# At4g08310, DNA ligase, Arabidopsis thaliana

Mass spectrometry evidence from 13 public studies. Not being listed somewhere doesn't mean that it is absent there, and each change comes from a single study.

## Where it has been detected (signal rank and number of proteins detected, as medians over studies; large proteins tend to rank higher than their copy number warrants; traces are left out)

  cultured cells — rank 2000 of 5100 (2 studies, 1600 to 2300)
  cell suspension culture — rank 2100 of 4800 (1 study)
  root — rank 2700 of 7300 (2 studies, 1500 to 3800)
  whole plant — rank 2900 of 8500 (2 studies, 1800 to 4000)
  shoot — rank 2500 of 6100 (2 studies, 1900 to 3100)
  dry seed — rank 1900 of 2800 (1 study)
  seedling — rank 3400 of 6800 (1 study)
  seed — rank 4900 of 7800 (1 study)

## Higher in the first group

  imbibed (48 h) vs after-ripened seeds, monosomal fraction [seeds of Arabidopsis thaliana accession Cvi-0]: 2x (n=3)
  Cvi-0 vs Col-0, imbibed seeds, monosomal fraction [seeds of Arabidopsis thaliana accession Cvi-0 vs seeds of Arabidopsis thaliana accession Col-0]: 2.7x (n=3)

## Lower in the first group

  imbibed (48 h) vs freshly harvested seeds, polysomal fraction [seeds of Arabidopsis thaliana accession Col-0]: quantified only in Col FH poly (n=3)
  nitrogen starvation vs control with nitrogen, in atg7 knockout [Arabidopsis thaliana plants]: 1.6x (n=4)
  nitrogen starvation vs control with nitrogen, in atg8 nine-gene mutant [Arabidopsis thaliana plants]: 1.8x (n=4)

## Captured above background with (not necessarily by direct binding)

  histone H2B-TurboID pull-down vs nuclear TurboID-YFP control [biotin-labelled streptavidin pull-downs from transgenic Arabidopsis thaliana seedlings expressing nuclear TurboID-YFP]: 3x (n=3)

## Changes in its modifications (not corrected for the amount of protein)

  S103 phosphorylation (AT4G08310): phosphate vs phosphate-starved [Arabidopsis thaliana suspension cell cultures]: 3.1x lower (n=4)
  S266 phosphorylation (AT4G08310): phosphite vs phosphate-starved [Arabidopsis thaliana suspension cell cultures]: 2.3x lower (n=3)
  S266 phosphorylation (AT4G08310): pck2 knockdown vs wild type [leaves of Arabidopsis thaliana plants grown on agar medium under short days, harvested at the end of the night]: 4.8x higher (n=3)